Rattus norvegicus Ppil4 Peptidyl-prolyl cis-trans isomerase

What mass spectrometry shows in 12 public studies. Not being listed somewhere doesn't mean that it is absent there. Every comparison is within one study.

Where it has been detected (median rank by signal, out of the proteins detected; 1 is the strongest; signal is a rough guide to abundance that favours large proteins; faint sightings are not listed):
  NR8383 cells	rank 2100 of 6000 (1 study)
  INS-1 cells	rank 2000 of 5000 (1 study)
  INS-1E cells	rank 2900 of 10000 (1 study)
  heart primordium	rank 2900 of 7200 (1 study)
  primitive heart tube	rank 2900 of 7100 (1 study)
  R28 cells	rank 2300 of 4200 (1 study)
  nucleus accumbens	rank 2900 of 5900 (2 studies, 900 to 4800)
  cultured neuronal cells	rank 3000 of 6300 (1 study)
  hippocampus	rank 3200 of 6700 (2 studies, 1400 to 4900)
  atrial cardiomyocytes	rank 2800 of 4400 (1 study)
  cardiomyocytes	rank 3700 of 5500 (1 study)

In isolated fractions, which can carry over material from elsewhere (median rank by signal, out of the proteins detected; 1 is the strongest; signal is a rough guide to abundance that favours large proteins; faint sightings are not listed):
  INS-1E cells, nucleus	rank 1600 of 9300 (1 study)
  INS-1E cells, membranes	rank 1700 of 9300 (1 study)

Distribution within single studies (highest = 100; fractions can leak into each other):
  fractions of INS-1E cells: nucleus 100, membranes 68, whole 33, cytoplasm 10

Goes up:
  membrane-enriched fraction of rat L6 myoblast cell line differentiated into myotubes | 3 days of differentiation vs undifferentiated myoblasts | 1.4× (n=3)
  membrane-enriched fraction of rat L6 myoblast cell line differentiated into myotubes | 7-day myotubes vs undifferentiated myoblasts | 1.8× (n=3)

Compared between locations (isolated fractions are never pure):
  Rattus norvegicus INS-1E cells | cytoplasm vs total lysate | 4.5× lower (n=3)
  Rattus norvegicus INS-1E cells | membrane fraction vs total lysate | 1.6× higher (n=3)
  Rattus norvegicus INS-1E cells | nucleus vs total lysate | 2.8× higher (n=3)